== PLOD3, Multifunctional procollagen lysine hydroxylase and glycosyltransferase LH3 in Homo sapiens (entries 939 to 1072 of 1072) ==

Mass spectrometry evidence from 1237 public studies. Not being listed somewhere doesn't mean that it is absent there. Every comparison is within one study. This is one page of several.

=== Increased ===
- pancreatic ductal adenocarcinoma vs normal [formalin-fixed paraffin-embedded pancreas tissue from people]: quantified only in ductal adenocarcinoma (n=9)
- 500 nM brequinar (7 days) vs DMSO [human PaTu-8902 pancreatic cancer cells]: 1.6× (n=3)
- 5 uM brequinar (7 days) vs DMSO [human PaTu-8902 pancreatic cancer cells]: 1.5× (n=3)
- long-term zinc treatment vs untreated [human PC-3 prostate cancer cells]: 1.8× (n=3)
- compound T (48 h) vs DMSO [human PC3 cells]: 1.6× (n=3)
- IL-1β priming vs unprimed [conditioned medium of placenta-derived mesenchymal stromal cells from human donors]: 1.7× (n=3)
- signet ring carcinoma cells vs non-cancerous epithelial cells [laser-microdissected cells from formalin-fixed prostate tissue of a patient with signet ring cell carcinoma]: 14× (n=3)
- 48 h after enzymatic dissociation vs undissociated monolayer [human induced pluripotent stem cell-derived retinal pigment epithelium monolayers]: 1.4× (n=3)
- FLCN knockout vs FLCN wild-type [human RPTEC/TERT1 renal proximal tubular epithelial cells]: 2× (n=3)
- 7 days after wounding vs 1 day after wounding [full-thickness skin biopsies from leg wounds of healthy older adults]: 1.7× (n=14)
- FB23-2 (8 µM, 24 h) vs DMSO [patient-derived SU-DIPGXIII diffuse midline glioma cells]: 4.2× (n=3)
- hypoxia vs normoxia, both at pH 6.4 [human SW1222 colorectal cancer cells]: 1.8× (n=3)
- oxaliplatin vs untreated, both with OGT knockdown [human SW620 colorectal cancer cells]: 2.2× (n=3)
- chronic vs acute stimulation at day 8 [in vitro stimulated primary human T cells]: 6.5× (n=3)
- MVA infection (12 h) vs mock-infected (12 h) [PMA-differentiated human THP-1 macrophages]: 1.3× (n=2)
- PMA-differentiated M0 macrophages vs undifferentiated THP-1 monocytes [PMA-differentiated human THP-1 macrophages vs human THP-1 cells]: 1.5× (n=3)

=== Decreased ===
- dBET6-resistant vs parental [human A1847 ovarian cancer cells]: 1.6× (n=4)
- tunicamycin vs untreated, in parental cells [human A375 melanoma cells]: 2.3× (n=3, technical repeats)
- 6-thioguanine vs untreated, in parental cells [human A375 melanoma cells]: 2.1× (n=3, technical repeats)
- CR-1-31-B (10 nM, 36 h) vs DMSO [BRAF-inhibitor-resistant human A375R melanoma cells selected with PLX4032]: 1.6× (n=4)
- SARS-CoV-2 infection vs mock [primary human brain astrocytes cultured from healthy cortical tissue]: 1.4× (n=3)
- HIV-1 and SARS-CoV-2 co-infection vs mock [primary human brain astrocytes cultured from healthy cortical tissue]: 1.3× (n=3)
- cortical organoids (BrainPhys medium) vs undifferentiated iPSCs [10-week cortical organoids differentiated from human induced pluripotent stem cells vs human induced pluripotent stem cells (UCLiOO017-A-1 line)]: 3.1× (n=3)
- leader vs follower subpopulation [conditioned medium of human H1299 leader subpopulation cells vs conditioned medium of human H1299 follower subpopulation cells]: 1.9× (n=4)
- 14 days of differentiation (PBS) vs undifferentiated [human neural stem cells differentiated in culture for 14 days vs human neural stem cells in culture]: 2.4× (n=3)
- 30 days of differentiation vs undifferentiated stem cells [human neocortex-derived neuroepithelial stem cell cultures]: 2.6× (n=3)
- 60 days of differentiation vs undifferentiated stem cells [human neocortex-derived neuroepithelial stem cell cultures]: 2.5× (n=3)
- 90 days of differentiation vs undifferentiated stem cells [human neocortex-derived neuroepithelial stem cell cultures]: 3.8× (n=3)
- 120 days of differentiation vs undifferentiated stem cells [human neocortex-derived neuroepithelial stem cell cultures]: 3.3× (n=2)
- HNF4A DNA-binding domain deletion vs wild type, at day 9 [hepatic progenitor cells (day 9 of differentiation) derived from human embryonic stem cells]: 2.1× (n=4)
- 25 µM mitragynine (24 h) vs DMSO vehicle [human HT-29 colorectal adenocarcinoma cells]: 1.6× (n=5)
- 5 uM alpha-amanitin (24 h) vs DMSO control [secretome (conditioned medium) of human Huh-7 cells]: 2× (n=2)
- Zika virus infection vs mock, in empty-vector control cells [human Huh7.5 hepatoma cells transduced with lentivirus]: 2.3× (n=4)
- dengue virus 2 infection vs mock, in empty-vector control cells [human Huh7.5 hepatoma cells transduced with lentivirus]: 2.4× (n=5)
- Ngn2-induced neurons (18 days) vs hiPSCs [human hiPSC-derived Ngn2-induced neurons vs human hiPSCs]: 1.6× (n=2)
- day 10 vs day 0 of neuronal differentiation [H9 human embryonic stem cells differentiating into induced neurons by NGN2 induction]: 1.3× (n=2)
- day 7 of neuronal induction vs undifferentiated iPSCs [human iPSC-derived cells carrying doxycycline-inducible NGN2, cultured feeder-free]: 3.1× (n=3)
- day 14 of neuronal induction vs undifferentiated iPSCs [human iPSC-derived cells carrying doxycycline-inducible NGN2, cultured feeder-free]: 2.7× (n=3)
- iPSC 201B7 vs parental dermal fibroblasts [human induced pluripotent stem cells 201B7 vs human dermal fibroblasts HDF1388 in culture]: 3.7× (n=3)
- day 7 of neuronal differentiation vs undifferentiated iPSCs [human KOLF2.1J iPSCs differentiated into neurons in culture]: 2.5× (n=5)
- day 10 of neuronal differentiation vs undifferentiated iPSCs [human KOLF2.1J iPSCs differentiated into neurons in culture]: 3.3× (n=5)
- day 14 of neuronal differentiation vs undifferentiated iPSCs [human KOLF2.1J iPSCs differentiated into neurons in culture]: 3.7× (n=5)
- day 21 of neuronal differentiation vs undifferentiated iPSCs [human KOLF2.1J iPSCs differentiated into neurons in culture]: 2.8× (n=5)
- day 28 of neuronal differentiation vs undifferentiated iPSCs [human KOLF2.1J iPSCs differentiated into neurons in culture]: 4.7× (n=5)
- differentiation day 1 (24 h) vs proliferating myoblasts (day -1) [immortalized human KM155C25 skeletal muscle satellite cells]: 1.3× (n=3)
- differentiation day 2 (48 h) vs proliferating myoblasts (day -1) [immortalized human KM155C25 skeletal muscle satellite cells]: 1.5× (n=3)
- differentiation day 3 (72 h) vs proliferating myoblasts (day -1) [immortalized human KM155C25 skeletal muscle satellite cells]: 1.5× (n=3)
- differentiation day 4 (96 h) vs proliferating myoblasts (day -1) [immortalized human KM155C25 skeletal muscle satellite cells]: 1.4× (n=3)
- day 15 of differentiation vs day 0, wild type [human LUHMES cells differentiated towards neurons in culture]: 2.3× (n=3)
- transformed M1B26 cells vs MCF10A cells [FACS-sorted green-labelled human M1B26 cells (transformed MCF10A derivative) vs FACS-sorted red-labelled human MCF10A breast epithelial cells]: 1.6× (n=5)
- MDA-MB-231 triple-negative breast cancer cells vs non-tumorigenic MCF-10A cells [human MDA-MB-231 breast cancer cells vs human MCF-10A breast epithelial cells]: 1.7× (n=9)
- CPYPP (10 µM, 24 h) vs untreated [human MDA-MB-435 cells]: 2.2× (n=2)
- 100 nM crenolanib vs DMSO control [extracellular vesicles secreted by human MOLM-14 acute myeloid leukemia cells]: 1.3× (n=3)
- CAF-induced MDSC vs immature dendritic cells [monocyte-derived myeloid cells from healthy human blood donors]: 2.6× (n=3)
- radioresistant OE33R vs parental radiosensitive OE33P [human OE33 oesophageal adenocarcinoma cells]: 1.6× (n=4)
- day 59 duct-like organoids vs day 13 pancreatic progenitors [pancreatic cells differentiated in vitro from human embryonic stem cell line HUES8]: 1.4× (n=3)
- castration-resistant VCaP-CR vs hormone-naive VCaP tumours [orthotopic tumours from human VCaP prostate cancer cells grown in the prostate of male nude mice]: 2.5× (n=3)
- day 3 vs day 0 of neuronal induction, 2D culture [human ReNcell neural stem cells differentiated into neurons]: 1.5× (n=2)
- day 8 vs day 0 of neuronal induction, 2D culture [human ReNcell neural stem cells differentiated into neurons]: 2× (n=2)
- day 18 vs day 0 of neuronal induction, 2D culture [human ReNcell neural stem cells differentiated into neurons]: 1.9× (n=2)
- day 3 vs day 0 of neuronal induction, 3D culture [human ReNcell neural stem cells differentiated into neurons]: 1.4× (n=2); this study has 2 more such comparisons
- retinoic acid (7 days) vs vehicle [human SH-SY5Y neuroblastoma cells]: 1.7× (n=3)
- differentiated vs undifferentiated, wild type [human SH-SY5Y neuroblastoma cells]: 1.5× (n=3)
- periprosthetic joint infection vs non-infectious arthroplasty failure [sonicate fluid from arthroplasty components removed at revision surgery from people]: 4.1× (n=24)
- MZ1-resistant vs parental [human SUM159 breast cancer cells]: 1.7× (n=4)
- SW620 vs SW480 cells [human SW620 colorectal adenocarcinoma cells vs human SW480 colorectal adenocarcinoma cells]: 1.6× (n=3)
- hTERT and SV40 T antigen immortalization vs parental cells [human TIG-3 diploid fibroblast lines]: 1.5× (n=3)
- 32 °C vs 37 °C in non-silencing control cells [human U-2 OS osteosarcoma cells]: 1.6× (n=4)
- TA shRNA knockdown vs wild type (10 days) [human WaGa Merkel cell carcinoma cells]: 2.3× (n=3)

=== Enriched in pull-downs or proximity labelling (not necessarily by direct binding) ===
- AHA-labeled newly synthesized protein enrichment vs methionine-only negative control, both untreated [newly synthesized proteins enriched by click chemistry from culture medium of human A375 melanoma cells]: 3.6× (n=4)
- V5-MSR1 pull-down vs V5-EGFP pull-down, both after IFNα [anti-V5 pull-downs from human A549 cells expressing doxycycline-induced V5-tagged proteins]: quantified only in MSR1 IFN (n=3)
- FLAG-PLIN5 pull-down vs FLAG-β-Gal pull-down [anti-FLAG pull-downs from human AC16 cardiomyocytes]: quantified only in PLIN5 wt IP (n=3)
- FLAG-PLIN5(Δ461-463) pull-down vs FLAG-β-Gal pull-down [anti-FLAG pull-downs from human AC16 cardiomyocytes]: quantified only in PLIN5 Δ461-463 IP (n=3)
- RP11-433J24.5 microprotein pull-down vs FLAG control [anti-FLAG pull-downs from human cells expressing FLAG-tagged constructs]: quantified only in RP11-433J24.5 bait (n=3)
- IL-12alpha co-IP vs empty vector, both UV-irradiated [co-immunoprecipitates from transfected human cells]: 12× (n=3)
- IL-23alpha co-IP vs empty vector, both UV-irradiated [co-immunoprecipitates from transfected human cells]: 11× (n=3)
- TXNDC15-GFP pull-down vs control IP [GFP pull-downs from human cultured epithelial cells]: 3.8× (n=2)
- x-alk-IAA probe with UV vs DMSO vehicle [neutravidin pull-downs of clicked probe-labeled proteins from human epithelial cancer cells]: 3.3× (n=4)
- EZH1 pull-down vs IgG control, quiescent cells [anti-EZH1 pull-downs from human fibroblasts vs anti-IgG pull-downs from human fibroblasts]: 2.6× (n=3)
- IQGAP3 promoter region 1 DNA pull-down vs control pull-down [biotinylated DNA pull-downs from nuclear extracts of human glioblastoma stem cells]: 7.5× (n=2)
- IQGAP3 promoter region 2 DNA pull-down vs control pull-down [biotinylated DNA pull-downs from nuclear extracts of human glioblastoma stem cells]: 5.9× (n=2)
- COA1-FLAG pull-down vs parental cells without FLAG, Triton X-100 solubilisation [anti-FLAG pull-downs from human HEK293T cells]: 2.2× (n=3)
- biotinylated glycoproteins vs non-biotinylated background, parental cells [culture medium of human 293T cells]: quantified only in PAR secretome (n=4)
- LCA5 pull-down vs RAF1 control pull-down, in Cas9 control cells [Strep/FLAG-tag pull-downs from human HEK293T cells]: 3.4× (n=4)
- LCA5 pull-down vs RAF1 control pull-down, in TTC30B knockout cells [Strep/FLAG-tag pull-downs from human HEK293T cells]: 3.1× (n=4)
- LCA5 pull-down vs RAF1 control pull-down, in TTC30A/B double knockout cells [Strep/FLAG-tag pull-downs from human HEK293T cells]: 4.7× (n=4)
- GPER1-APEX2 proximity labelling vs APEX2-NES control [streptavidin pull-downs of biotinylated proteins from human HEK293T cells transiently expressing APEX2 fusion proteins]: 150× (n=3)
- GPER1-APEX2 with estradiol vs APEX2-NES control [streptavidin pull-downs of biotinylated proteins from human HEK293T cells transiently expressing APEX2 fusion proteins]: 130× (n=3)
- split TurboID tau repeat domain proximity labeling vs mock transfection [streptavidin pull-downs of biotinylated proteins from human HEK293T cells]: quantified only in split TurboID TauRD (n=6)
- single-stranded DNA oligomer 035 pull-down vs beads only [lysates of interferon-treated, differentiated HBV-replicating HepG2H1.3 cells, pulled down with streptavidin beads]: 2.4× (n=4)

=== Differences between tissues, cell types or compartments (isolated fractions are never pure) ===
- embryonal carcinoma cells vs foreskin fibroblasts [Homo sapiens]: 31× lower (n=3)
- primary adipocytes vs stromal vascular fraction [Homo sapiens]: 2.8× lower (n=7)
- amniotic mesenchymal stem cell medium vs amniotic epithelial cell medium [Homo sapiens culture medium]: quantified only in hAMSC medium (n=3)
- immune-enriched vs tumor-enriched cellular neighborhood [archival FFPE triple-negative breast cancer tissue, laser-microdissected cellular neighborhoods]: 1.8× lower (n=4)
- CAF secretome vs colorectal cancer cell secretome [Homo sapiens culture medium]: 1.4× higher (n=9)
- cancer-associated fibroblasts vs cancer cell lines [Homo sapiens]: 3.1× higher (n=3)
- P1 subpopulation vs unfractionated bulk sEVs [Homo sapiens cardiac progenitor cells extracellular vesicles]: 4.5× lower (n=4)
- P1 vs P2 subpopulation [small extracellular vesicles from human cardiac progenitor cell cultures, SEC-separated]: 4.6× lower (n=4)
- membrane/organelle fraction vs cytosol, resting cells [Homo sapiens CD4+ T cells]: 3.4× higher (n=3)
- isolated cerebral vessels vs bulk cortical tissue [cortical brain tissue of healthy adult humans]: 5.8× higher (n=4)
- extracellular vesicles vs input CSF [Homo sapiens cerebrospinal fluid]: 3.5× higher (n=2, technical repeats)
- exomeres vs extracellular vesicle pellet, 2D culture [conditioned medium of human DiFi colorectal cancer cells]: 3.5× higher (n=3)
- supermeres vs extracellular vesicle pellet, 2D culture [conditioned medium of human DiFi colorectal cancer cells]: 2.6× higher (n=3)
- non-vesicular fraction vs small EVs [conditioned medium of human DiFi colorectal cancer cells grown in a 3D hollow-fiber bioreactor]: quantified only in Non-vesicular (n=4)
- embryonic stem cells vs foreskin fibroblasts [Homo sapiens]: 45× lower (n=3)
- fibroblasts vs embryonic stem cells [Homo sapiens]: 4.6× higher (n=3)
- fibroblastic foci vs IPF alveoli [laser-capture microdissected formalin-fixed lung tissue from humans]: 2.2× lower (n=12)
- fibroblasts vs iPSCs [Homo sapiens]: 4.6× higher (n=3)
- foreskin fibroblasts vs H9 embryonic stem cells [Homo sapiens]: 2.9× higher (n=3)
- foreskin fibroblasts vs HS980 embryonic stem cells [Homo sapiens]: 3.1× higher (n=3)
- nuclear vs cytoplasmic fraction, mock-infected [Homo sapiens foreskin fibroblasts]: 2.6× lower (n=3)
- plasma membrane vs crude membrane in HBMEC/ciB cells [Homo sapiens HBMEC/ciB cells]: 1.8× lower (n=3)
- plasma membrane vs crude membrane in hCMEC/D3 cells [Homo sapiens hCMEC/D3 cells]: 1.5× lower (n=3)
- immortalized HCMEC/D3 cells vs primary HBMVEC [Homo sapiens]: 1.8× lower (n=3)
- HCT116 vs HCT15 cells, both with BSA vehicle [Homo sapiens]: 1.7× lower (n=6)
- microsomes vs cell lysate [human HEK293T cells expressing cleavable epitope-tagged REEP5]: 1.6× higher (n=3)
- microsomes vs cell lysate [human HEK293T cells expressing cleavable epitope-tagged SEC61b]: 1.9× higher (n=3)
- hepatic stellate cells vs hepatocytes [Homo sapiens]: 14× higher (n=3)
- HLE cells vs PH5CH hepatocytes [Homo sapiens]: 1.6× lower (n=3)
- HT-29 cells vs iPSCs [Homo sapiens]: 3.3× higher (n=3)
- Huh-7 Lunet hepatoma cells vs HEK293 cells [Homo sapiens]: 3× higher (n=4)
- HUVECs vs iPSCs [Homo sapiens]: 4.8× higher (n=3)
- KURAMOCHI vs NIHOVCAR3 cells [Homo sapiens]: 3.5× higher (n=6)
- KURAMOCHI vs CAOV3 cells [Homo sapiens]: 1.6× higher (n=6)
- liver sinusoidal endothelial cells vs hepatocytes [Homo sapiens]: 7.8× higher (n=3)
- MoVes vs small EVs [extracellular vesicles from human MDA-MB-231 breast cancer cells]: 9.8× higher (n=3)
- extracellular vesicle fraction vs soluble factor fraction [serum-free conditioned medium of human MRC5 lung fibroblasts]: 3.6× lower (n=5)
- islets vs exocrine tissue, non-pregnant [Homo sapiens]: 1.7× higher (n=6)
- RKO cells vs iPSCs [Homo sapiens]: 1.8× higher (n=3)
- SCC-25 cells vs HSC-6 cells [Homo sapiens]: 3.6× higher (n=3)
- small membrane-bound remnants vs cell lysate [human SW620 colorectal cancer cells]: quantified only in SW620 sMB-R (n=3)
- fibroblast-like synoviocytes vs mesenchymal stromal cells [Homo sapiens]: 2.7× lower (n=5)
- extracellular vesicles vs whole cell lysate [Homo sapiens trophectoderm stem cells]: 2.5× lower (n=6)
- whole adipose tissue vs stromal vascular fraction [Homo sapiens]: 2.2× lower (n=7)